Sus scrofa HAGH – Hydroxyacylglutathione hydrolase, mitochondrial

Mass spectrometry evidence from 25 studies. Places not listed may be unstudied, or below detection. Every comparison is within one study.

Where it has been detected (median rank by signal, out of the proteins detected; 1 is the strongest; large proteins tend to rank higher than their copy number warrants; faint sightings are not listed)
  liver [no. 500 of 3700 (2 studies, 440 to 550)]
  fermented sausage (Sus scrofa with Lactococcus lactis) [no. 360 of 1900 (1 study)]
  skeletal muscle [no. 400 of 1900 (2 studies, 380 to 430)]
  cerebral cortex [no. 650 of 4600 (1 study)]
  heart [no. 490 of 2400 (1 study)]
  caudate nucleus [no. 820 of 5100 (1 study)]
  stomach pylorus [no. 670 of 3000 (1 study)]
  kidney [no. 710 of 3300 (1 study)]
  sperm [no. 510 of 1700 (1 study)]
  heart left ventricle [no. 460 of 1300 (1 study)]
  left ventricle [no. 1200 of 5000 (1 study)]
  lung [no. 1200 of 4600 (1 study)]
  right ventricle [no. 1300 of 5000 (1 study)]
  proximal colon [no. 1100 of 3500 (1 study)]
  sperm [no. 810 of 1800 (1 study)]
  endometrium [no. 1400 of 5100 (1 study)]
  blood plasma [no. 630 of 1000 (1 study)]
  left atrium [no. 1400 of 5200 (1 study)]
  stomach fundus [no. 1000 of 2400 (1 study)]
  pancreas [no. 1700 of 6500 (2 studies, 1400 to 1900)]
  distal colon [no. 1200 of 3200 (1 study)]
  lung [no. 1400 of 4200 (2 studies, 780 to 2000)]
  jejunum [no. 1300 of 3500 (1 study)]
  right atrium [no. 1700 of 5200 (1 study)]
  pancreatic ductal organoids [no. 2400 of 8300 (1 study)]
  lung lower lobe [no. 1500 of 3200 (1 study)]
  lung upper lobe [no. 1600 of 2900 (1 study)]
  pituitary gland [no. 2600 of 6400 (1 study)]
  ileum [no. 1900 of 3300 (1 study)]
  airway leukocytes [no. 1600 of 2400 (1 study)]
  peripheral blood mononuclear cells [no. 1900 of 2800 (1 study)]
  anterior pituitary cells [no. 3800 of 6400 (1 study)]

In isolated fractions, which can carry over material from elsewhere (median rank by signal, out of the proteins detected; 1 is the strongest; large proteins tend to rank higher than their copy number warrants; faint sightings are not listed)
  seminal plasma, extracellular vesicles [no. 420 of 1800 (1 study)]

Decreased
  skeletal muscle (tibialis cranialis) of 3.5-month-old pigs; Duchenne muscular dystrophy model (DMD exon 52 deletion) vs wild type: 2.2× (n=3)

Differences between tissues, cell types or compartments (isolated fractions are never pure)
  gastrointestinal mucus of adult pig; jejunum vs proximal colon: 1.4× higher (n=3)